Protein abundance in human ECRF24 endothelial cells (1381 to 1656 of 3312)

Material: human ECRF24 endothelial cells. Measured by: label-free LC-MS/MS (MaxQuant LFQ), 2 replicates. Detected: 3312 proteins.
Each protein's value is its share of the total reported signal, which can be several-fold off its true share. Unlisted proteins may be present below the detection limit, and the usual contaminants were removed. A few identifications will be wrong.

1381. ARHGEF1 (Rho guanine nucleotide exchange factor 1) [Q92888]  60 ppm
1382. TAF15 (TATA-binding protein-associated factor 2N) [Q92804]  60 ppm
1383. CCDC6 (Coiled-coil domain-containing protein 6) [Q16204]  59 ppm
1384. GLRX (Glutaredoxin-1) [P35754]  59 ppm
1385. OSBP/OSBP2 (Oxysterol-binding protein 1) [P22059]  59 ppm
1386. CLNS1A (Methylosome subunit pICln) [P54105]  59 ppm
1387. FLOT2 (Flotillin-2) [Q14254]  59 ppm
1388. DCTN3 (Dynactin subunit 3) [O75935]  59 ppm
1389. PES1 (Pescadillo homolog) [O00541]  59 ppm
1390. DUSP3 (Dual specificity protein phosphatase 3) [P51452]  59 ppm
1391. H1-10 (Histone H1.10) [Q92522]  59 ppm
1392. IPO9 (Importin-9) [Q96P70]  59 ppm
1393. NIT2 (Omega-amidase NIT2) [Q9NQR4]  59 ppm
1394. TCERG1/TCERG1L (Transcription elongation regulator 1) [O14776]  58 ppm
1395. RAB35 (Ras-related protein Rab-35) [Q15286]  58 ppm
1396. ECI1 (Enoyl-CoA delta isomerase 1, mitochondrial) [P42126]  58 ppm
1397. TIMM50 (Mitochondrial import inner membrane translocase subunit TIM50) [Q3ZCQ8]  58 ppm
1398. CCDC124 (Coiled-coil domain-containing protein 124) [Q96CT7]  58 ppm
1399. CNP (2',3'-cyclic-nucleotide 3'-phosphodiesterase) [P09543]  58 ppm
1400. TAX1BP3 (Tax1-binding protein 3) [O14907]  58 ppm
1401. HMGA2 (High mobility group protein HMGI-C) [P52926]  57 ppm
1402. MMS19 (MMS19 nucleotide excision repair protein homolog) [Q96T76]  57 ppm
1403. CRTAP (Cartilage-associated protein) [O75718]  57 ppm
1404. CBR3 (Carbonyl reductase [NADPH] 3) [O75828]  57 ppm
1405. HMGN2/HMGN3 (Non-histone chromosomal protein HMG-17) [P05204]  57 ppm
1406. ASPH (Aspartyl/asparaginyl beta-hydroxylase) [Q12797]  57 ppm
1407. PDP1 ([Pyruvate dehydrogenase [acetyl-transferring]]-phosphatase 1, mitochondrial) [Q9P0J1]  57 ppm
1408. HEXB (Beta-hexosaminidase subunit beta) [P07686]  57 ppm
1409. ERLIN2 (Erlin-2) [O94905]  57 ppm
1410. PCYT1A/PCYT1B (Choline-phosphate cytidylyltransferase A) [P49585]  57 ppm
1411. SON (Protein SON) [P18583]  56 ppm
1412. TOP2A (DNA topoisomerase 2-alpha) [P11388]  56 ppm
1413. RRP12 (RRP12-like protein) [Q5JTH9]  56 ppm
1414. PMM2 (Phosphomannomutase 2) [O15305]  56 ppm
1415. MYO6 (Unconventional myosin-VI) [Q9UM54]  56 ppm
1416. CSTF1 (Cleavage stimulation factor subunit 1) [Q05048]  56 ppm
1417. SEC23A (Protein transport protein Sec23A) [Q15436]  56 ppm
1418. OGA (Protein O-GlcNAcase) [O60502]  56 ppm
1419. CDH5 (Cadherin-5) [P33151]  56 ppm
1420. CIRBP (Cold-inducible RNA-binding protein) [Q14011]  55 ppm
1421. LSM2 (U6 snRNA-associated Sm-like protein LSm2) [Q9Y333]  55 ppm
1422. DPF2/DPF1/DPF3/… (Zinc finger protein ubi-d4) [Q92785]  55 ppm
1423. SRP14 (Signal recognition particle 14 kDa protein) [P37108]  55 ppm, detected in 1 of 2
1424. EMC1 (ER membrane protein complex subunit 1) [Q8N766]  55 ppm
1425. CARHSP1 (Calcium-regulated heat-stable protein 1) [Q9Y2V2]  55 ppm
1426. ME2 (NAD-dependent malic enzyme, mitochondrial) [P23368]  55 ppm
1427. AP3B1/AP3B2 (AP-3 complex subunit beta-1) [O00203]  55 ppm
1428. DCTD (Deoxycytidylate deaminase) [P32321]  55 ppm
1429. ARRB1 (Beta-arrestin-1) [P49407]  55 ppm
1430. TRIP13 (Pachytene checkpoint protein 2 homolog) [Q15645]  54 ppm
1431. PARVA (Alpha-parvin) [Q9NVD7]  54 ppm
1432. AHCYL1/AHCYL2 (S-adenosylhomocysteine hydrolase-like protein 1) [O43865]  54 ppm
1433. PGM1 (Phosphoglucomutase-1) [P36871]  54 ppm
1434. CHERP (Calcium homeostasis endoplasmic reticulum protein) [Q8IWX8]  54 ppm
1435. TOR1AIP1 (Torsin-1A-interacting protein 1) [Q5JTV8]  54 ppm
1436. TSNAX (Translin-associated protein X) [Q99598]  54 ppm
1437. TECR (Very-long-chain enoyl-CoA reductase) [Q9NZ01]  54 ppm
1438. PAIP1 (Polyadenylate-binding protein-interacting protein 1) [Q9H074]  54 ppm
1439. PRKCA/PRKCB/PRKCG (Protein kinase C alpha type) [P17252]  54 ppm
1440. SH3BGRL (Adapter SH3BGRL) [O75368]  54 ppm
1441. MESD (LRP chaperone MESD) [Q14696]  53 ppm
1442. YES1/FYN/LCK/… (Tyrosine-protein kinase Yes) [P07947]  53 ppm
1443. PRPF40A/PRPF40B (Pre-mRNA-processing factor 40 homolog A) [O75400]  53 ppm
1444. ADAM10 (Disintegrin and metalloproteinase domain-containing protein 10) [O14672]  53 ppm
1445. PMPCA (Mitochondrial-processing peptidase subunit alpha) [Q10713]  53 ppm
1446. RRAS2 (Ras-related protein R-Ras2) [P62070]  53 ppm
1447. HCFC1 (Host cell factor 1) [P51610]  53 ppm
1448. BYSL (Bystin) [Q13895]  53 ppm
1449. CBX1 (Chromobox protein homolog 1) [P83916]  53 ppm
1450. IK (Protein Red) [Q13123]  53 ppm
1451. KPNA1 (Importin subunit alpha-5) [P52294]  53 ppm
1452. PGP (Glycerol-3-phosphate phosphatase) [A6NDG6]  53 ppm
1453. RCN2 (Reticulocalbin-2) [Q14257]  53 ppm
1454. TPM2 (Tropomyosin beta chain) [P07951]  52 ppm, detected in 1 of 2
1455. EMG1 (Ribosomal RNA small subunit methyltransferase NEP1) [Q92979]  52 ppm
1456. CPOX (Oxygen-dependent coproporphyrinogen-III oxidase, mitochondrial) [P36551]  52 ppm
1457. USP9X/USP9Y (Ubiquitin carboxyl-terminal hydrolase 9X) [Q93008]  52 ppm
1458. CUL2 (Cullin-2) [Q13617]  52 ppm
1459. ZMPSTE24 (CAAX prenyl protease 1 homolog) [O75844]  52 ppm
1460. AP1M1 (AP-1 complex subunit mu-1) [Q9BXS5]  52 ppm
1461. NDUFS3 (NADH dehydrogenase [ubiquinone] iron-sulfur protein 3, mitochondrial) [O75489]  52 ppm
1462. ZNF207 (BUB3-interacting and GLEBS motif-containing protein ZNF207) [O43670]  52 ppm, detected in 1 of 2
1463. IFIT3 (Interferon-induced protein with tetratricopeptide repeats 3) [O14879]  52 ppm, detected in 1 of 2
1464. PTRH2 (Peptidyl-tRNA hydrolase 2, mitochondrial) [Q9Y3E5]  52 ppm
1465. GNA11/GNAQ/GNA14 (Guanine nucleotide-binding protein subunit alpha-11) [P29992]  51 ppm
1466. NCAPD2 (Condensin complex subunit 1) [Q15021]  51 ppm
1467. SKIC8 (Superkiller complex protein 8) [Q9GZS3]  51 ppm
1468. PCNP (PEST proteolytic signal-containing nuclear protein) [Q8WW12]  51 ppm
1469. SNX12 (Sorting nexin-12) [Q9UMY4]  51 ppm
1470. LPP (Lipoma-preferred partner) [Q93052]  51 ppm
1471. ACSL4 (Long-chain-fatty-acid--CoA ligase 4) [O60488]  51 ppm, detected in 1 of 2
1472. ITPA (Inosine triphosphate pyrophosphatase) [Q9BY32]  51 ppm
1473. YTHDF2 (YTH domain-containing family protein 2) [Q9Y5A9]  51 ppm
1474. GEMIN5 (Gem-associated protein 5) [Q8TEQ6]  51 ppm
1475. HMGB3 (High mobility group protein B3) [O15347]  51 ppm
1476. ADSL (Adenylosuccinate lyase) [P30566]  50 ppm
1477. MT-CO2 (Cytochrome c oxidase subunit 2) [P00403]  50 ppm
1478. SMC2 (Structural maintenance of chromosomes protein 2) [O95347]  50 ppm
1479. NRAS (GTPase NRas) [P01111]  50 ppm
1480. MIX23 (Protein MIX23) [Q4VC31]  50 ppm
1481. TICAM2/TMED7 (TIR domain-containing adapter molecule 2) [Q86XR7]  50 ppm
1482. CTBP1 (C-terminal-binding protein 1) [Q13363]  50 ppm
1483. FAM98A (Protein FAM98A) [Q8NCA5]  50 ppm
1484. CFI (Complement factor I) [P05156]  50 ppm, detected in 1 of 2
1485. MARCKSL1 (MARCKS-related protein) [P49006]  50 ppm
1486. ADPRS (ADP-ribosylhydrolase ARH3) [Q9NX46]  49 ppm
1487. NAPRT (Nicotinate phosphoribosyltransferase) [Q6XQN6]  49 ppm
1488. GAPVD1 (GTPase-activating protein and VPS9 domain-containing protein 1) [Q14C86]  49 ppm
1489. TSR1 (Pre-rRNA-processing protein TSR1 homolog) [Q2NL82]  49 ppm
1490. RANBP3 (Ran-binding protein 3) [Q9H6Z4]  49 ppm
1491. TRMT112 (Multifunctional methyltransferase subunit TRM112-like protein) [Q9UI30]  49 ppm, detected in 1 of 2
1492. LGALS3 (Galectin-3) [P17931]  49 ppm
1493. TINAGL1 (Tubulointerstitial nephritis antigen-like) [Q9GZM7]  49 ppm
1494. DDAH1 (N(G),N(G)-dimethylarginine dimethylaminohydrolase 1) [O94760]  49 ppm
1495. CD81 (CD81 antigen) [P60033]  49 ppm
1496. PGRMC2 (Membrane-associated progesterone receptor component 2) [O15173]  49 ppm
1497. WBP11 (WW domain-binding protein 11) [Q9Y2W2]  49 ppm
1498. DDX27 (Probable ATP-dependent RNA helicase DDX27) [Q96GQ7]  49 ppm
1499. AGFG1 (Arf-GAP domain and FG repeat-containing protein 1) [P52594]  49 ppm
1500. NRDC (Nardilysin) [O43847]  49 ppm
1501. LANCL1 (Glutathione S-transferase LANCL1) [O43813]  49 ppm
1502. VTA1 (Vacuolar protein sorting-associated protein VTA1 homolog) [Q9NP79]  49 ppm
1503. ADIRF (Adipogenesis regulatory factor) [Q15847]  48 ppm
1504. APEH (Acylamino-acid-releasing enzyme) [P13798]  48 ppm
1505. DAB2 (Disabled homolog 2) [P98082]  48 ppm
1506. PFDN4 (Prefoldin subunit 4) [Q9NQP4]  48 ppm
1507. NUP43 (Nucleoporin Nup43) [Q8NFH3]  48 ppm
1508. RO60 (RNA-binding protein RO60) [P10155]  48 ppm
1509. SMC4 (Structural maintenance of chromosomes protein 4) [Q9NTJ3]  48 ppm
1510. PPP6R3 (Serine/threonine-protein phosphatase 6 regulatory subunit 3) [Q5H9R7]  48 ppm
1511. COPS5 (COP9 signalosome complex subunit 5) [Q92905]  48 ppm
1512. SRRM1 (Serine/arginine repetitive matrix protein 1) [Q8IYB3]  48 ppm
1513. LACTB2 (Endoribonuclease LACTB2) [Q53H82]  48 ppm
1514. QKI (KH domain-containing RNA-binding protein QKI) [Q96PU8]  48 ppm
1515. POLR2H (DNA-directed RNA polymerases I, II, and III subunit RPABC3) [P52434]  48 ppm
1516. CORO7/PAM16 (Coronin-7) [P57737]  48 ppm
1517. NAXE (NAD(P)H-hydrate epimerase) [Q8NCW5]  48 ppm
1518. NUP98 (Nuclear pore complex protein Nup98-Nup96) [P52948]  48 ppm
1519. VPS4B (Vacuolar protein sorting-associated protein 4B) [O75351]  48 ppm
1520. HP1BP3 (Heterochromatin protein 1-binding protein 3) [Q5SSJ5]  47 ppm
1521. PTGS1/PTGS2 (Prostaglandin G/H synthase 1) [P23219]  47 ppm
1522. AP3M1/AP3M2 (AP-3 complex subunit mu-1) [Q9Y2T2]  47 ppm
1523. RAVER1 (Ribonucleoprotein PTB-binding 1) [Q8IY67]  47 ppm
1524. SMNDC1 (Survival of motor neuron-related-splicing factor 30) [O75940]  47 ppm
1525. NHP2 (H/ACA ribonucleoprotein complex subunit 2) [Q9NX24]  47 ppm
1526. CLEC3B (Tetranectin) [P05452]  47 ppm, detected in 1 of 2
1527. MCCC2 (Methylcrotonoyl-CoA carboxylase beta chain, mitochondrial) [Q9HCC0]  46 ppm
1528. ARFGAP1 (ADP-ribosylation factor GTPase-activating protein 1) [Q8N6T3]  46 ppm
1529. DIS3 (Exosome complex exonuclease RRP44) [Q9Y2L1]  46 ppm
1530. ATP5MG (ATP synthase F(0) complex subunit g, mitochondrial) [O75964]  46 ppm
1531. GYG1 (Glycogenin-1) [P46976]  46 ppm
1532. YKT6 (Synaptobrevin homolog YKT6) [O15498]  46 ppm
1533. DYNLT1 (Dynein light chain Tctex-type 1) [P63172]  46 ppm
1534. PQBP1 (Polyglutamine-binding protein 1) [O60828]  46 ppm
1535. PSMG1 (Proteasome assembly chaperone 1) [O95456]  46 ppm
1536. BCAT2 (Branched-chain-amino-acid aminotransferase, mitochondrial) [O15382]  45 ppm
1537. ARHGAP17 (Rho GTPase-activating protein 17) [Q68EM7]  45 ppm
1538. ACAT2 (Acetyl-CoA acetyltransferase, cytosolic) [Q9BWD1]  45 ppm
1539. UTRN (Utrophin) [P46939]  45 ppm
1540. MOGS (Mannosyl-oligosaccharide glucosidase) [Q13724]  45 ppm
1541. COX6C (Cytochrome c oxidase subunit 6C) [P09669]  45 ppm
1542. MAP2K2 (Dual specificity mitogen-activated protein kinase kinase 2) [P36507]  45 ppm
1543. RAD50 (DNA repair protein RAD50) [Q92878]  45 ppm
1544. CBFB (Core-binding factor subunit beta) [Q13951]  45 ppm
1545. FAM98B (Protein FAM98B) [Q52LJ0]  45 ppm
1546. HEBP1 (Heme-binding protein 1) [Q9NRV9]  45 ppm
1547. PTPA (Serine/threonine-protein phosphatase 2A activator) [Q15257]  45 ppm
1548. ATP6V1C1 (V-type proton ATPase subunit C 1) [P21283]  45 ppm
1549. NOC2L (Nucleolar complex protein 2 homolog) [Q9Y3T9]  44 ppm
1550. STX7 (Syntaxin-7) [O15400]  44 ppm
1551. SNX5 (Sorting nexin-5) [Q9Y5X3]  44 ppm
1552. RAP1GDS1 (Rap1 GTPase-GDP dissociation stimulator 1) [P52306]  44 ppm
1553. DCTN4 (Dynactin subunit 4) [Q9UJW0]  44 ppm
1554. LSM8 (U6 snRNA-associated Sm-like protein LSm8) [O95777]  44 ppm
1555. MAPK14 (Mitogen-activated protein kinase 14) [Q16539]  44 ppm
1556. SNW1 (SNW domain-containing protein 1) [Q13573]  44 ppm
1557. PSPH (Phosphoserine phosphatase) [P78330]  44 ppm
1558. UCK2/UCK1 (Uridine-cytidine kinase 2) [Q9BZX2]  44 ppm
1559. NUP37 (Nucleoporin Nup37) [Q8NFH4]  44 ppm
1560. PPIE (Peptidyl-prolyl cis-trans isomerase E) [Q9UNP9]  44 ppm
1561. CCAR1 (Cell division cycle and apoptosis regulator protein 1) [Q8IX12]  44 ppm
1562. CPSF7 (Cleavage and polyadenylation specificity factor subunit 7) [Q8N684]  44 ppm
1563. MT2A/MT1G/MT1M/… (Metallothionein-2) [P02795]  44 ppm
1564. BIN1 (Myc box-dependent-interacting protein 1) [O00499]  44 ppm
1565. SSR4 (Translocon-associated protein subunit delta) [P51571]  43 ppm, detected in 1 of 2
1566. COX7A2 (Cytochrome c oxidase subunit 7A2, mitochondrial) [P14406]  43 ppm
1567. CLTB (Clathrin light chain B) [P09497]  43 ppm
1568. PICALM (Phosphatidylinositol-binding clathrin assembly protein) [Q13492]  43 ppm
1569. ABCF2 (ATP-binding cassette sub-family F member 2) [Q9UG63]  43 ppm, detected in 1 of 2
1570. UROD (Uroporphyrinogen decarboxylase) [P06132]  43 ppm
1571. CLIP1 (CAP-Gly domain-containing linker protein 1) [P30622]  43 ppm
1572. RAB10 (Ras-related protein Rab-10) [P61026]  43 ppm
1573. PPP1R14B (Protein phosphatase 1 regulatory subunit 14B) [Q96C90]  43 ppm
1574. GIPC1/GIPC3 (PDZ domain-containing protein GIPC1) [O14908]  43 ppm
1575. HYPK (Huntingtin-interacting protein K) [Q9NX55]  43 ppm
1576. WDR82 (WD repeat-containing protein 82) [Q6UXN9]  43 ppm
1577. RRP1 (Ribosomal RNA processing protein 1 homolog A) [P56182]  43 ppm
1578. UFC1 (Ubiquitin-fold modifier-conjugating enzyme 1) [Q9Y3C8]  43 ppm
1579. BCAR1 (Breast cancer anti-estrogen resistance protein 1) [P56945]  43 ppm
1580. NUFIP2 (FMR1-interacting protein NUFIP2) [Q7Z417]  43 ppm
1581. SNRPE (Small nuclear ribonucleoprotein E) [P62304]  43 ppm, detected in 1 of 2
1582. DAD1 (Dolichyl-diphosphooligosaccharide--protein glycosyltransferase subunit DAD1) [P61803]  43 ppm
1583. MBOAT7 (Membrane-bound acylglycerophosphatidylinositol O-acyltransferase MBOAT7) [Q96N66]  43 ppm
1584. MCFD2 (Multiple coagulation factor deficiency protein 2) [Q8NI22]  43 ppm
1585. GGCT (Gamma-glutamylcyclotransferase) [O75223]  42 ppm
1586. MAP4K4 (Mitogen-activated protein kinase kinase kinase kinase 4) [O95819]  42 ppm
1587. HGS (Hepatocyte growth factor-regulated tyrosine kinase substrate) [O14964]  42 ppm
1588. UBTF (Nucleolar transcription factor 1) [P17480]  42 ppm
1589. RFC5 (Replication factor C subunit 5) [P40937]  42 ppm
1590. STT3B (Dolichyl-diphosphooligosaccharide--protein glycosyltransferase subunit STT3B) [Q8TCJ2]  42 ppm
1591. MAPK3/MAPK4/MAPK6 (Mitogen-activated protein kinase 3) [P27361]  42 ppm
1592. GALNT2 (Polypeptide N-acetylgalactosaminyltransferase 2) [Q10471]  42 ppm
1593. ZNF326 (DBIRD complex subunit ZNF326) [Q5BKZ1]  42 ppm
1594. ACADM (Medium-chain specific acyl-CoA dehydrogenase, mitochondrial) [P11310]  42 ppm
1595. ACOT13 (Acyl-coenzyme A thioesterase 13) [Q9NPJ3]  42 ppm
1596. USP15 (Ubiquitin carboxyl-terminal hydrolase 15) [Q9Y4E8]  42 ppm
1597. MRPL15 (Large ribosomal subunit protein uL15m) [Q9P015]  42 ppm
1598. HBS1L (HBS1-like protein) [Q9Y450]  42 ppm
1599. SUCLG1 (Succinate--CoA ligase [ADP/GDP-forming] subunit alpha, mitochondrial) [P53597]  42 ppm
1600. TBL1XR1/TBL1X/TBL1Y (F-box-like/WD repeat-containing protein TBL1XR1) [Q9BZK7]  42 ppm
1601. CARM1 (Histone-arginine methyltransferase CARM1) [Q86X55]  42 ppm
1602. GFM1 (Elongation factor G, mitochondrial) [Q96RP9]  41 ppm
1603. SH3GLB1 (Endophilin-B1) [Q9Y371]  41 ppm
1604. CD109 (CD109 antigen) [Q6YHK3]  41 ppm
1605. PON2 (Serum paraoxonase/arylesterase 2) [Q15165]  41 ppm
1606. PPP6C (Serine/threonine-protein phosphatase 6 catalytic subunit) [O00743]  41 ppm
1607. NCLN (BOS complex subunit NCLN) [Q969V3]  41 ppm
1608. RNF114 (E3 ubiquitin-protein ligase RNF114) [Q9Y508]  41 ppm
1609. ABI1 (Abl interactor 1) [Q8IZP0]  41 ppm
1610. CUL3 (Cullin-3) [Q13618]  41 ppm
1611. DFFA (DNA fragmentation factor subunit alpha) [O00273]  41 ppm
1612. CCDC47 (PAT complex subunit CCDC47) [Q96A33]  41 ppm, detected in 1 of 2
1613. CTNNBL1 (Beta-catenin-like protein 1) [Q8WYA6]  41 ppm
1614. SART1 (U4/U6.U5 tri-snRNP-associated protein 1) [O43290]  40 ppm
1615. USP39 (Ubiquitin carboxyl-terminal hydrolase 39) [Q53GS9]  40 ppm
1616. TBC1D15 (TBC1 domain family member 15) [Q8TC07]  40 ppm
1617. CZIB (CXXC motif containing zinc binding protein) [Q9NWV4]  40 ppm
1618. FAHD1 (Oxaloacetate tautomerase FAHD1, mitochondrial) [Q6P587]  40 ppm
1619. NLE1 (Notchless protein homolog 1) [Q9NVX2]  40 ppm
1620. RHEB (GTP-binding protein Rheb) [Q15382]  40 ppm
1621. NUP153 (Nuclear pore complex protein Nup153) [P49790]  40 ppm
1622. CYCS (Cytochrome c) [P99999]  40 ppm
1623. NDUFA10 (NADH dehydrogenase [ubiquinone] 1 alpha subcomplex subunit 10, mitochondrial) [O95299]  40 ppm
1624. ARL6IP5 (PRA1 family protein 3) [O75915]  40 ppm
1625. DNAJB4 (DnaJ homolog subfamily B member 4) [Q9UDY4]  40 ppm
1626. DOHH (Deoxyhypusine hydroxylase) [Q9BU89]  40 ppm
1627. CAT (Catalase) [P04040]  40 ppm
1628. FKBP10 (Peptidyl-prolyl cis-trans isomerase FKBP10) [Q96AY3]  40 ppm, detected in 1 of 2
1629. CIAO2B (Cytosolic iron-sulfur assembly component 2B) [Q9Y3D0]  40 ppm
1630. CELF1 (CUGBP Elav-like family member 1) [Q92879]  39 ppm
1631. BOP1 (Ribosome biogenesis protein BOP1) [Q14137]  39 ppm
1632. SEPTIN10 (Septin-10) [Q9P0V9]  39 ppm, detected in 1 of 2
1633. RAB34 (Ras-related protein Rab-34) [Q9BZG1]  39 ppm
1634. DDX23 (Probable ATP-dependent RNA helicase DDX23) [Q9BUQ8]  39 ppm
1635. TK1 (Thymidine kinase, cytosolic) [P04183]  39 ppm, detected in 1 of 2
1636. TNKS1BP1 (182 kDa tankyrase-1-binding protein) [Q9C0C2]  39 ppm
1637. SLC25A12 (Electrogenic aspartate/glutamate antiporter SLC25A12, mitochondrial) [O75746]  39 ppm, detected in 1 of 2
1638. ESAM (Endothelial cell-selective adhesion molecule) [Q96AP7]  39 ppm
1639. ITPR3/ITPR1 (Inositol 1,4,5-trisphosphate-gated calcium channel ITPR3) [Q14573]  39 ppm
1640. EIF2B1 (Translation initiation factor eIF2B subunit alpha) [Q14232]  39 ppm
1641. CPN2 (Carboxypeptidase N subunit 2) [P22792]  39 ppm, detected in 1 of 2
1642. PPL (Periplakin) [O60437]  39 ppm, detected in 1 of 2
1643. ARMT1 (Damage-control phosphatase ARMT1) [Q9H993]  39 ppm
1644. EIF4A2 (Eukaryotic initiation factor 4A-II) [Q14240]  39 ppm
1645. SEC61B (Protein transport protein Sec61 subunit beta) [P60468]  39 ppm
1646. SRPK1 (SRSF protein kinase 1) [Q96SB4]  39 ppm
1647. SF3B5 (Splicing factor 3B subunit 5) [Q9BWJ5]  39 ppm, detected in 1 of 2
1648. RAB13/RAB15/RAB3C (Ras-related protein Rab-13) [P51153]  39 ppm
1649. NTMT1 (N-terminal Xaa-Pro-Lys N-methyltransferase 1) [Q9BV86]  39 ppm
1650. PHPT1 (14 kDa phosphohistidine phosphatase) [Q9NRX4]  38 ppm
1651. FAM114A1 (Protein NOXP20) [Q8IWE2]  38 ppm
1652. TIPRL (TIP41-like protein) [O75663]  38 ppm
1653. NDUFB10 (NADH dehydrogenase [ubiquinone] 1 beta subcomplex subunit 10) [O96000]  38 ppm, detected in 1 of 2
1654. CHMP5 (Charged multivesicular body protein 5) [Q9NZZ3]  38 ppm
1655. NUP133 (Nuclear pore complex protein Nup133) [Q8WUM0]  38 ppm
1656. PDXDC1/PDXDC2P (Pyridoxal-dependent decarboxylase domain-containing protein 1) [Q6P996]  38 ppm